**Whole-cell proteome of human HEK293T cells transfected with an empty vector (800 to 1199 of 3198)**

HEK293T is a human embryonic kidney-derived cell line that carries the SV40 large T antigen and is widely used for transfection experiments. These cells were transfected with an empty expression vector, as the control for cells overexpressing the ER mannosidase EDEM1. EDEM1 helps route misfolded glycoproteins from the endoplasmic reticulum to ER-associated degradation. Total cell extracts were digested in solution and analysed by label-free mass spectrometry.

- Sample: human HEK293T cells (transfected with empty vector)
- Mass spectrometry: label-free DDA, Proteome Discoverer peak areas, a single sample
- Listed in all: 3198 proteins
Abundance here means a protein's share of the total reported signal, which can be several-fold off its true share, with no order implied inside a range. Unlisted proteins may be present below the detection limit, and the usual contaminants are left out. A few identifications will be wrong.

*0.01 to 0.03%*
- AASDHPPT (L-aminoadipate-semialdehyde dehydrogenase-phosphopantetheinyl transferase) [Q9NRN7]
- ACADM (Medium-chain specific acyl-CoA dehydrogenase, mitochondrial) [P11310]
- ACTR2 (Actin-related protein 2) [P61160]
- ACTR3 (Actin-related protein 3) [P61158]
- ADH5 (Alcohol dehydrogenase class-3) [P11766]
- ADI1 (Acireductone dioxygenase) [Q9BV57]
- AGAP3 (Arf-GAP with GTPase, ANK repeat and PH domain-containing protein 3) [Q96P47]
- AGFG1 (Arf-GAP domain and FG repeat-containing protein 1) [P52594]
- ANP32E (Acidic leucine-rich nuclear phosphoprotein 32 family member E) [Q9BTT0]
- API5 (Apoptosis inhibitor 5) [Q9BZZ5]
- ARF1 (ADP-ribosylation factor 1) [P84077]
- ARF4 (ADP-ribosylation factor 4) [P18085]
- ARPC2 (Actin-related protein 2/3 complex subunit 2) [O15144]
- ARPC3 (Actin-related protein 2/3 complex subunit 3) [O15145]
- ATP2A2 (Sarcoplasmic/endoplasmic reticulum calcium ATPase 2) [P16615]
- ATP5MG (ATP synthase F(0) complex subunit g, mitochondrial) [O75964]
- ATP6V1A (V-type proton ATPase catalytic subunit A) [P38606]
- BLVRB (Flavin reductase (NADPH)) [P30043]
- BPNT1 (3'(2'),5'-bisphosphate nucleotidase 1) [O95861]
- BRD2 (Bromodomain-containing protein 2) [P25440]
- CARM1 (Histone-arginine methyltransferase CARM1) [Q86X55]
- CHCHD2P9 (Putative coiled-coil-helix-coiled-coil-helix domain-containing protein CHCHD2P9, mitochondrial) [Q5T1J5]
- CHCHD3 (MICOS complex subunit MIC19) [Q9NX63]
- CLPP (ATP-dependent Clp protease proteolytic subunit, mitochondrial) [Q16740]
- CLTA (Clathrin light chain A) [P09496]
- CMPK1 (UMP-CMP kinase) [P30085]
- CNN3 (Calponin-3) [Q15417]
- COA6 (Cytochrome c oxidase assembly factor 6 homolog) [Q5JTJ3]
- COPB1 (Coatomer subunit beta) [P53618]
- COPE (Coatomer subunit epsilon) [O14579]
- COPG1 (Coatomer subunit gamma-1) [Q9Y678]
- COPS3 (COP9 signalosome complex subunit 3) [Q9UNS2]
- COPS4 (COP9 signalosome complex subunit 4) [Q9BT78]
- COPS6 (COP9 signalosome complex subunit 6) [Q7L5N1]
- COPZ1 (Coatomer subunit zeta-1) [P61923]
- CORO1C (Coronin-1C) [Q9ULV4]
- CRKL (Crk-like protein) [P46109]
- CSDE1 (Cold shock domain-containing protein E1) [O75534]
- CSNK2B (Casein kinase II subunit beta) [P67870]
- CTSD (Cathepsin D) [P07339]
- CYB5R3 (NADH-cytochrome b5 reductase 3) [P00387]
- DBN1 (Drebrin) [Q16643]
- DBNL (Drebrin-like protein) [Q9UJU6]
- DCTN1 (Dynactin subunit 1) [Q14203]
- DDB1 (DNA damage-binding protein 1) [Q16531]
- DDX42 (ATP-dependent RNA helicase DDX42) [Q86XP3]
- DDX46 (Probable ATP-dependent RNA helicase DDX46) [Q7L014]
- DENR (Density-regulated protein) [O43583]
- DFFA (DNA fragmentation factor subunit alpha) [O00273]
- DNAJB1 (DnaJ homolog subfamily B member 1) [P25685]
- DNAJB11 (DnaJ homolog subfamily B member 11) [Q9UBS4]
- DNAJC9 (DnaJ homolog subfamily C member 9) [Q8WXX5]
- DUT (Deoxyuridine 5'-triphosphate nucleotidohydrolase, mitochondrial) [P33316]
- DYNLL1 (Dynein light chain 1, cytoplasmic) [P63167]
- DYNLL2 (Dynein light chain 2, cytoplasmic) [Q96FJ2]
- EBNA1BP2 (Probable rRNA-processing protein EBP2) [Q99848]
- EIF2A (Eukaryotic translation initiation factor 2A) [Q9BY44]
- EIF2B3 (Translation initiation factor eIF2B subunit gamma) [Q9NR50]
- EIF3H (Eukaryotic translation initiation factor 3 subunit H) [O15372]
- EIF3L (Eukaryotic translation initiation factor 3 subunit L) [Q9Y262]
- EIF3M (Eukaryotic translation initiation factor 3 subunit M) [Q7L2H7]
- ELAVL2 (ELAV-like protein 2) [Q12926]
- ELOB (Elongin-B) [Q15370]
- ERLIN2 (Erlin-2) [O94905]
- ESYT2 (Extended synaptotagmin-2) [A0FGR8]
- ETF1 (Eukaryotic peptide chain release factor subunit 1) [P62495]
- EXOSC10 (Exosome complex component 10) [Q01780]
- FABP5 (Fatty acid-binding protein 5) [Q01469]
- FAHD1 (Oxaloacetate tautomerase FAHD1, mitochondrial) [Q6P587]
- FARSA (Phenylalanine--tRNA ligase alpha subunit) [Q9Y285]
- FHL1 (Four and a half LIM domains protein 1) [Q13642]
- FIP1L1 (Pre-mRNA 3'-end-processing factor FIP1) [Q6UN15]
- FXR1 (RNA-binding protein FXR1) [P51114]
- GID8 (Glucose-induced degradation protein 8 homolog) [Q9NWU2]
- GNB1 (Guanine nucleotide-binding protein G(I)/G(S)/G(T) subunit beta-1) [P62873]
- GNL3 (Guanine nucleotide-binding protein-like 3) [Q9BVP2]
- GSS (Glutathione synthetase) [P48637]
- H1-10 (Histone H1.10) [Q92522]
- HCFC1 (Host cell factor 1) [P51610]
- HDAC1 (Histone deacetylase 1) [Q13547]
- HDGFL3 (Hepatoma-derived growth factor-related protein 3) [Q9Y3E1]
- HNRNPUL2 (Heterogeneous nuclear ribonucleoprotein U-like protein 2) [Q1KMD3]
- HSDL2 (Hydroxysteroid dehydrogenase-like protein 2) [Q6YN16]
- HTATSF1 (17S U2 SnRNP complex component HTATSF1) [O43719]
- HUWE1 (E3 ubiquitin-protein ligase HUWE1) [Q7Z6Z7]
- IARS1 (Isoleucine--tRNA ligase, cytoplasmic) [P41252]
- IARS2 (Isoleucine--tRNA ligase, mitochondrial) [Q9NSE4]
- IDH1 (Isocitrate dehydrogenase [NADP] cytoplasmic) [O75874]
- IDH3A (Isocitrate dehydrogenase [NAD] subunit alpha, mitochondrial) [P50213]
- IRS4 (Insulin receptor substrate 4) [O14654]
- ISYNA1 (Inositol-3-phosphate synthase 1) [Q9NPH2]
- ITPA (Inosine triphosphate pyrophosphatase) [Q9BY32]
- KRT18 (Keratin, type I cytoskeletal 18) [P05783]
- KRT8 (Keratin, type II cytoskeletal 8) [P05787]
- LONP1 (Lon protease homolog, mitochondrial) [P36776]
- LSM2 (U6 snRNA-associated Sm-like protein LSm2) [Q9Y333]
- LYN (Tyrosine-protein kinase Lyn) [P07948]
- MAGED2 (Melanoma-associated antigen D2) [Q9UNF1]
- MANF (Mesencephalic astrocyte-derived neurotrophic factor) [P55145]
- MAP2K2 (Dual specificity mitogen-activated protein kinase kinase 2) [P36507]
- METAP1 (Methionine aminopeptidase 1) [P53582]
- MPI (Mannose-6-phosphate isomerase) [P34949]
- MPST (3-mercaptopyruvate sulfurtransferase) [P25325]
- MRPS17 (Small ribosomal subunit protein uS17m) [Q9Y2R5]
- MRPS35 (Small ribosomal subunit protein mS35) [P82673]
- MTHFD2 (Bifunctional methylenetetrahydrofolate dehydrogenase/cyclohydrolase, mitochondrial) [P13995]
- MYBBP1A (Myb-binding protein 1A) [Q9BQG0]
- MYCBP (c-Myc-binding protein) [Q99417]
- MYL3 (Myosin light chain 3) [P08590]
- NAA10 (N-alpha-acetyltransferase 10) [P41227]
- NCOA5 (Nuclear receptor coactivator 5) [Q9HCD5]
- NDUFA5 (NADH dehydrogenase [ubiquinone] 1 alpha subcomplex subunit 5) [Q16718]
- NDUFS1 (NADH-ubiquinone oxidoreductase 75 kDa subunit, mitochondrial) [P28331]
- NIPSNAP1 (Protein NipSnap homolog 1) [Q9BPW8]
- NMT1 (Glycylpeptide N-tetradecanoyltransferase 1) [P30419]
- NOP10 (H/ACA ribonucleoprotein complex subunit 3) [Q9NPE3]
- NSF (Vesicle-fusing ATPase) [P46459]
- NSFL1C (NSFL1 cofactor p47) [Q9UNZ2]
- NTPCR (Cancer-related nucleoside-triphosphatase) [Q9BSD7]
- NUDT11 (Diphosphoinositol polyphosphate phosphohydrolase 3-beta) [Q96G61]
- NUP93 (Nuclear pore complex protein Nup93) [Q8N1F7]
- OTUB1 (Ubiquitin thioesterase OTUB1) [Q96FW1]
- PDAP1 (28 kDa heat- and acid-stable phosphoprotein) [Q13442]
- PDHA1 (Pyruvate dehydrogenase E1 component subunit alpha, somatic form, mitochondrial) [P08559]
- PFDN5 (Prefoldin subunit 5) [Q99471]
- PGAM5 (Serine/threonine-protein phosphatase PGAM5, mitochondrial) [Q96HS1]
- PGLS (6-phosphogluconolactonase) [O95336]
- PGM1 (Phosphoglucomutase-1) [P36871]
- PGRMC2 (Membrane-associated progesterone receptor component 2) [O15173]
- PHF6 (PHD finger protein 6) [Q8IWS0]
- PPP5C (Serine/threonine-protein phosphatase 5) [P53041]
- PRMT5 (Protein arginine N-methyltransferase 5) [O14744]
- PRPF40A (Pre-mRNA-processing factor 40 homolog A) [O75400]
- PRRC2A (Protein PRRC2A) [P48634]
- PRRC2C (Protein PRRC2C) [Q9Y520]
- PSMB2 (Proteasome subunit beta type-2) [P49721]
- PSMC1 (26S proteasome regulatory subunit 4) [P62191]
- PSMD10 (26S proteasome non-ATPase regulatory subunit 10) [O75832]
- PSMD13 (26S proteasome non-ATPase regulatory subunit 13) [Q9UNM6]
- PSMD14 (26S proteasome non-ATPase regulatory subunit 14) [O00487]
- PSMD4 (26S proteasome non-ATPase regulatory subunit 4) [P55036]
- PURA (Transcriptional activator protein Pur-alpha) [Q00577]
- PYCR1 (Pyrroline-5-carboxylate reductase 1, mitochondrial) [P32322]
- QKI (KH domain-containing RNA-binding protein QKI) [Q96PU8]
- RAB5A (Ras-related protein Rab-5A) [P20339]
- RAB5B (Ras-related protein Rab-5B) [P61020]
- RAC1 (Ras-related C3 botulinum toxin substrate 1) [P63000]
- RAE1 (mRNA export factor RAE1) [P78406]
- RALY (RNA-binding protein Raly) [Q9UKM9]
- RBX1 (E3 ubiquitin-protein ligase RBX1) [P62877]
- RIDA (2-iminobutanoate/2-iminopropanoate deaminase) [P52758]
- RNH1 (Ribonuclease inhibitor) [P13489]
- RO60 (RNA-binding protein RO60) [P10155]
- RPA1 (Replication protein A 70 kDa DNA-binding subunit) [P27694]
- RPA2 (Replication protein A 32 kDa subunit) [P15927]
- RPN2 (Dolichyl-diphosphooligosaccharide--protein glycosyltransferase subunit 2) [P04844]
- SCFD1 (Sec1 family domain-containing protein 1) [Q8WVM8]
- SEC22B (Vesicle-trafficking protein SEC22b) [O75396]
- SEPTIN6 (Septin-6) [Q14141]
- SF3A2 (Splicing factor 3A subunit 2) [Q15428]
- SF3B4 (Splicing factor 3B subunit 4) [Q15427]
- SF3B5 (Splicing factor 3B subunit 5) [Q9BWJ5]
- SH3GL1 (Endophilin-A2) [Q99961]
- SMAP (Small acidic protein) [O00193]
- SMARCA5 (SWI/SNF-related matrix-associated actin-dependent regulator of chromatin subfamily A member 5) [O60264]
- SMARCC1 (SWI/SNF complex subunit SMARCC1) [Q92922]
- SMN1 (Survival motor neuron protein) [Q16637]
- SMU1 (WD40 repeat-containing protein SMU1) [Q2TAY7]
- SNRPA1 (U2 small nuclear ribonucleoprotein A') [P09661]
- SNRPC (U1 small nuclear ribonucleoprotein C) [P09234]
- SNX3 (Sorting nexin-3) [O60493]
- SPCS2 (Signal peptidase complex subunit 2) [Q15005]
- SRP14 (Signal recognition particle 14 kDa protein) [P37108]
- SRP72 (Signal recognition particle subunit SRP72) [O76094]
- SRPRB (Signal recognition particle receptor subunit beta) [Q9Y5M8]
- SRRT (Serrate RNA effector molecule homolog) [Q9BXP5]
- SSR4 (Translocon-associated protein subunit delta) [P51571]
- STRBP (Spermatid perinuclear RNA-binding protein) [Q96SI9]
- STUB1 (E3 ubiquitin-protein ligase CHIP) [Q9UNE7]
- STX12 (Syntaxin-12) [Q86Y82]
- TCEA1 (Transcription elongation factor A protein 1) [P23193]
- TCERG1 (Transcription elongation regulator 1) [O14776]
- TIAL1 (Nucleolysin TIAR) [Q01085]
- TIMM13 (Mitochondrial import inner membrane translocase subunit Tim13) [Q9Y5L4]
- TIMM8A (Mitochondrial import inner membrane translocase subunit Tim8 A) [O60220]
- TMED9 (Transmembrane emp24 domain-containing protein 9) [Q9BVK6]
- TOP2A (DNA topoisomerase 2-alpha) [P11388]
- TP53 (Cellular tumor antigen p53) [P04637]
- TPD52L2 (Tumor protein D54) [O43399]
- TRMT112 (Multifunctional methyltransferase subunit TRM112-like protein) [Q9UI30]
- TSR1 (Pre-rRNA-processing protein TSR1 homolog) [Q2NL82]
- TTLL12 (Tubulin--tyrosine ligase-like protein 12) [Q14166]
- TXNDC17 (Thioredoxin domain-containing protein 17) [Q9BRA2]
- TXNRD1 (Thioredoxin reductase 1, cytoplasmic) [Q16881]
- UBE2D3 (Ubiquitin-conjugating enzyme E2 D3) [P61077]
- UCHL3 (Ubiquitin carboxyl-terminal hydrolase isozyme L3) [P15374]
- UMPS (Uridine 5'-monophosphate synthase) [P11172]
- UPF1 (Regulator of nonsense transcripts 1) [Q92900]
- UQCRB (Cytochrome b-c1 complex subunit 7) [P14927]
- UQCRFS1 (Cytochrome b-c1 complex subunit Rieske, mitochondrial) [P47985]
- USO1 (General vesicular transport factor p115) [O60763]
- USP14 (Ubiquitin carboxyl-terminal hydrolase 14) [P54578]
- VAPA (Vesicle-associated membrane protein-associated protein A) [Q9P0L0]
- WDR1 (WD repeat-containing protein 1) [O75083]
- WDR12 (Ribosome biogenesis protein WDR12) [Q9GZL7]
- XPNPEP1 (Xaa-Pro aminopeptidase 1) [Q9NQW7]
- XPO1 (Exportin-1) [O14980]
- XRN2 (5'-3' exoribonuclease 2) [Q9H0D6]

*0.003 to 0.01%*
- ABCF1 (ATP-binding cassette sub-family F member 1) [Q8NE71]
- ABCF2 (ATP-binding cassette sub-family F member 2) [Q9UG63]
- ACAA2 (3-ketoacyl-CoA thiolase, mitochondrial) [P42765]
- ACSL3 (Fatty acid CoA ligase Acsl3) [O95573]
- ACTL6A (Actin-like protein 6A) [O96019]
- ADAR (Double-stranded RNA-specific adenosine deaminase) [P55265]
- AGPS (Alkyldihydroxyacetonephosphate synthase, peroxisomal) [O00116]
- AIP (AH receptor-interacting protein) [O00170]
- ANXA7 (Annexin A7) [P20073]
- ARF5 (ADP-ribosylation factor 5) [P84085]
- ARMC1 (Armadillo repeat-containing protein 1) [Q9NVT9]
- ARPC5 (Actin-related protein 2/3 complex subunit 5) [O15511]
- ATP5MF (ATP synthase F(0) complex subunit f, mitochondrial) [P56134]
- ATP6V1B2 (V-type proton ATPase subunit B, brain isoform) [P21281]
- ATP6V1E1 (V-type proton ATPase subunit E 1) [P36543]
- BAG2 (BAG family molecular chaperone regulator 2) [O95816]
- BID (BH3-interacting domain death agonist) [P55957]
- BTF3L4 (Transcription factor BTF3 homolog 4) [Q96K17]
- BUB3 (Mitotic checkpoint protein BUB3) [O43684]
- BZW2 (eIF5-mimic protein 1) [Q9Y6E2]
- CCAR2 (Cell cycle and apoptosis regulator protein 2) [Q8N163]
- CD2BP2 (CD2 antigen cytoplasmic tail-binding protein 2) [O95400]
- CDK2 (Cyclin-dependent kinase 2) [P24941]
- CELF1 (CUGBP Elav-like family member 1) [Q92879]
- CIRBP (Cold-inducible RNA-binding protein) [Q14011]
- CLIC4 (Chloride intracellular channel protein 4) [Q9Y696]
- COPS8 (COP9 signalosome complex subunit 8) [Q99627]
- COX6A1 (Cytochrome c oxidase subunit 6A1, mitochondrial) [P12074]
- COX7C (Cytochrome c oxidase subunit 7C, mitochondrial) [P15954]
- CRMP1 (Dihydropyrimidinase-related protein 1) [Q14194]
- CYRIB (CYFIP-related Rac1 interactor B) [Q9NUQ9]
- DCTN3 (Dynactin subunit 3) [O75935]
- DHX16 (Pre-mRNA-splicing factor ATP-dependent RNA helicase DHX16) [O60231]
- DPP3 (Dipeptidyl peptidase 3) [Q9NY33]
- DPYSL2 (Dihydropyrimidinase-related protein 2) [Q16555]
- DRG1 (Developmentally-regulated GTP-binding protein 1) [Q9Y295]
- DTYMK (Thymidylate kinase) [P23919]
- DYNLRB1 (Dynein light chain roadblock-type 1) [Q9NP97]
- EIF3F (Eukaryotic translation initiation factor 3 subunit F) [O00303]
- EIF3J (Eukaryotic translation initiation factor 3 subunit J) [O75822]
- EIF4E (Eukaryotic translation initiation factor 4E) [P06730]
- ELOC (Elongin-C) [Q15369]
- ENOPH1 (Enolase-phosphatase E1) [Q9UHY7]
- ENY2 (Transcription and mRNA export factor ENY2) [Q9NPA8]
- EXOSC6 (Exosome complex component MTR3) [Q5RKV6]
- FAM98B (Protein FAM98B) [Q52LJ0]
- FDPS (Farnesyl pyrophosphate synthase) [P14324]
- FERMT2 (Fermitin family homolog 2) [Q96AC1]
- FLNC (Filamin-C) [Q14315]
- FMR1 (Fragile X messenger ribonucleoprotein 1) [Q06787]
- FXR2 (RNA-binding protein FXR2) [P51116]
- GADD45GIP1 (Large ribosomal subunit protein mL64) [Q8TAE8]
- GAR1 (H/ACA ribonucleoprotein complex subunit 1) [Q9NY12]
- GCN1 (Stalled ribosome sensor GCN1) [Q92616]
- GFM1 (Elongation factor G, mitochondrial) [Q96RP9]
- GFPT1 (Glutamine--fructose-6-phosphate aminotransferase [isomerizing] 1) [Q06210]
- GINS2 (DNA replication complex GINS protein PSF2) [Q9Y248]
- GLUL (Glutamine synthetase) [P15104]
- GMFB (Glia maturation factor beta) [P60983]
- GNA13 (Guanine nucleotide-binding protein subunit alpha-13) [Q14344]
- GRSF1 (G-rich sequence factor 1) [Q12849]
- GRWD1 (Glutamate-rich WD repeat-containing protein 1) [Q9BQ67]
- GSTK1 (Glutathione S-transferase kappa 1) [Q9Y2Q3]
- GTF2I (General transcription factor II-I) [P78347]
- GUK1 (Guanylate kinase) [Q16774]
- HARS1 (Histidine--tRNA ligase, cytoplasmic) [P12081]
- HAT1 (Histone acetyltransferase type B catalytic subunit) [O14929]
- HDDC2 (5'-deoxynucleotidase HDDC2) [Q7Z4H3]
- HDHD5 (Haloacid dehalogenase-like hydrolase domain-containing 5) [Q9BXW7]
- HINT2 (Adenosine 5'-monophosphoramidase HINT2) [Q9BX68]
- HK1 (Hexokinase-1) [P19367]
- HMGCS1 (Hydroxymethylglutaryl-CoA synthase, cytoplasmic) [Q01581]
- HMGN5 (High mobility group nucleosome-binding domain-containing protein 5) [P82970]
- HMOX2 (Heme oxygenase 2) [P30519]
- HP1BP3 (Heterochromatin protein 1-binding protein 3) [Q5SSJ5]
- HSD17B12 (Very-long-chain 3-oxoacyl-CoA reductase) [Q53GQ0]
- HSPA14 (Heat shock 70 kDa protein 14) [Q0VDF9]
- HTT (Huntingtin) [P42858]
- IDH2 (Isocitrate dehydrogenase [NADP], mitochondrial) [P48735]
- IDI1 (Isopentenyl-diphosphate Delta-isomerase 1) [Q13907]
- ISOC2 (Isochorismatase domain-containing protein 2) [Q96AB3]
- ITGB1 (Integrin beta-1) [P05556]
- LARP1 (La-related protein 1) [Q6PKG0]
- LBR (Delta(14)-sterol reductase LBR) [Q14739]
- LMAN1 (Protein ERGIC-53) [P49257]
- LSM12 (Protein LSM12) [Q3MHD2]
- LSM4 (U6 snRNA-associated Sm-like protein LSm4) [Q9Y4Z0]
- LSM8 (U6 snRNA-associated Sm-like protein LSm8) [O95777]
- LYAR (Cell growth-regulating nucleolar protein) [Q9NX58]
- MAPK1 (Mitogen-activated protein kinase 1) [P28482]
- MAT2B (Methionine adenosyltransferase 2 subunit beta) [Q9NZL9]
- MCTS1 (Malignant T-cell-amplified sequence 1) [Q9ULC4]
- MRI1 (Methylthioribose-1-phosphate isomerase) [Q9BV20]
- MRPL11 (Large ribosomal subunit protein uL11m) [Q9Y3B7]
- MRPL45 (Large ribosomal subunit protein mL45) [Q9BRJ2]
- MRTO4 (mRNA turnover protein 4 homolog) [Q9UKD2]
- MTA2 (Metastasis-associated protein MTA2) [O94776]
- MTDH (Protein LYRIC) [Q86UE4]
- NAA16 (N-alpha-acetyltransferase 16, NatA auxiliary subunit) [Q6N069]
- NAPA (Alpha-soluble NSF attachment protein) [P54920]
- NAT10 (RNA cytidine acetyltransferase) [Q9H0A0]
- NDUFA2 (NADH dehydrogenase [ubiquinone] 1 alpha subcomplex subunit 2) [O43678]
- NDUFB10 (NADH dehydrogenase [ubiquinone] 1 beta subcomplex subunit 10) [O96000]
- NEDD8 (Ubiquitin-like protein NEDD8) [Q15843]
- NIP7 (60S ribosome subunit biogenesis protein NIP7 homolog) [Q9Y221]
- NUDT5 (ADP-sugar pyrophosphatase) [Q9UKK9]
- NUMA1 (Nuclear mitotic apparatus protein 1) [Q14980]
- NUP35 (Nucleoporin NUP35) [Q8NFH5]
- NUP50 (Nuclear pore complex protein Nup50) [Q9UKX7]
- NUP62 (Nuclear pore glycoprotein p62) [P37198]
- PABPN1 (Polyadenylate-binding protein 2) [Q86U42]
- PACSIN2 (Protein kinase C and casein kinase substrate in neurons protein 2) [Q9UNF0]
- PAFAH1B1 (Platelet-activating factor acetylhydrolase IB subunit beta) [P43034]
- PAFAH1B3 (Platelet-activating factor acetylhydrolase IB subunit alpha1) [Q15102]
- PAK2 (Serine/threonine-protein kinase PAK 2) [Q13177]
- PCBD1 (Pterin-4-alpha-carbinolamine dehydratase) [P61457]
- PCNP (PEST proteolytic signal-containing nuclear protein) [Q8WW12]
- PFDN6 (Prefoldin subunit 6) [O15212]
- PLIN3 (Perilipin-3) [O60664]
- POLR1C (DNA-directed RNA polymerases I and III subunit RPAC1) [O15160]
- POLR1G (DNA-directed RNA polymerase I subunit RPA34) [O15446]
- POLR2E (DNA-directed RNA polymerases I, II, and III subunit RPABC1) [P19388]
- PPAT (Amidophosphoribosyltransferase) [Q06203]
- PPIH (Peptidyl-prolyl cis-trans isomerase H) [O43447]
- PPM1F (Protein phosphatase 1F) [P49593]
- PPP1CA (Serine/threonine-protein phosphatase PP1-alpha catalytic subunit) [P62136]
- PPP2CA (Serine/threonine-protein phosphatase 2A catalytic subunit alpha isoform) [P67775]
- PRPSAP2 (Phosphoribosyl pyrophosphate synthase-associated protein 2) [O60256]
- PSMB3 (Proteasome subunit beta type-3) [P49720]
- PSMB6 (Proteasome subunit beta type-6) [P28072]
- PSMB7 (Proteasome subunit beta type-7) [Q99436]
- PSMD12 (26S proteasome non-ATPase regulatory subunit 12) [O00232]
- PTPN11 (Tyrosine-protein phosphatase non-receptor type 11) [Q06124]
- PYCR2 (Pyrroline-5-carboxylate reductase 2) [Q96C36]
- QARS1 (Glutamine--tRNA ligase) [P47897]
- RAB2A (Ras-related protein Rab-2A) [P61019]
- RAB2B (Ras-related protein Rab-2B) [Q8WUD1]
- RADX (RPA-related protein RADX) [Q6NSI4]
- RANBP3 (Ran-binding protein 3) [Q9H6Z4]
- RBM12 (RNA-binding protein 12) [Q9NTZ6]
- RBM15 (RNA-binding protein 15) [Q96T37]
- RCN1 (Reticulocalbin-1) [Q15293]
- REXO2 (Oligoribonuclease, mitochondrial) [Q9Y3B8]
- RNPEP (Aminopeptidase B) [Q9H4A4]
- RPF2 (Ribosome production factor 2 homolog) [Q9H7B2]
- RPL28 (Large ribosomal subunit protein eL28) [P46779]
- RPL37A (Large ribosomal subunit protein eL43) [P61513]
- RRM1 (Ribonucleoside-diphosphate reductase large subunit) [P23921]
- RRS1 (Ribosome biogenesis regulatory protein homolog) [Q15050]
- SAFB2 (Scaffold attachment factor B2) [Q14151]
- SART3 (Spliceosome associated factor 3, U4/U6 recycling protein) [Q15020]
- SEC23A (Protein transport protein Sec23A) [Q15436]
- SEC23IP (SEC23-interacting protein) [Q9Y6Y8]
- SEPTIN11 (Septin-11) [Q9NVA2]
- SEPTIN8 (Septin-8) [Q92599]
- SF3B6 (Splicing factor 3B subunit 6) [Q9Y3B4]
- SLC16A1 (Monocarboxylate transporter 1) [P53985]
- SMARCA1 (SWI/SNF-related matrix-associated actin-dependent regulator of chromatin subfamily A member 1) [P28370]
- SMC1A (Structural maintenance of chromosomes protein 1A) [Q14683]
- SMC3 (Structural maintenance of chromosomes protein 3) [Q9UQE7]
- SNX1 (Sorting nexin-1) [Q13596]
- SNX12 (Sorting nexin-12) [Q9UMY4]
- SNX5 (Sorting nexin-5) [Q9Y5X3]
- SPTBN1 (Spectrin beta chain, non-erythrocytic 1) [Q01082]
- STAU1 (Double-stranded RNA-binding protein Staufen homolog 1) [O95793]
- SUCLG2 (Succinate--CoA ligase [GDP-forming] subunit beta, mitochondrial) [Q96I99]
- SUPT5H (Transcription elongation factor SPT5) [O00267]
- SYAP1 (Synapse-associated protein 1) [Q96A49]
- SYMPK (Symplekin) [Q92797]
- TFRC (Transferrin receptor protein 1) [P02786]
- THOC3 (THO complex subunit 3) [Q96J01]
- THOC6 (THO complex subunit 6) [Q86W42]
- TIA1 (Cytotoxic granule associated RNA binding protein TIA1) [P31483]
- TIMM44 (Mitochondrial import inner membrane translocase subunit TIM44) [O43615]
- TIPRL (TIP41-like protein) [O75663]
- TMED10 (Transmembrane emp24 domain-containing protein 10) [P49755]
- TNPO1 (Transportin-1) [Q92973]
- TOMM34 (Mitochondrial import receptor subunit TOM34) [Q15785]
- TOMM70 (Mitochondrial import receptor subunit TOM70) [O94826]
- TOP2B (DNA topoisomerase 2-beta) [Q02880]
- TTC1 (Tetratricopeptide repeat protein 1) [Q99614]
- TXLNA (Alpha-taxilin) [P40222]
- TXNL1 (Thioredoxin-like protein 1) [O43396]
- UBTF (Nucleolar transcription factor 1) [P17480]
- UCHL5 (Ubiquitin carboxyl-terminal hydrolase isozyme L5) [Q9Y5K5]
- USP10 (Ubiquitin carboxyl-terminal hydrolase 10) [Q14694]
- USP7 (Ubiquitin carboxyl-terminal hydrolase 7) [Q93009]
- VAPB (Vesicle-associated membrane protein-associated protein B/C) [O95292]
- VPS4A (Vacuolar protein sorting-associated protein 4A) [Q9UN37]
- VTA1 (Vacuolar protein sorting-associated protein VTA1 homolog) [Q9NP79]
- WDR6 (tRNA (34-2'-O)-methyltransferase regulator WDR6) [Q9NNW5]
- YTHDF2 (YTH domain-containing family protein 2) [Q9Y5A9]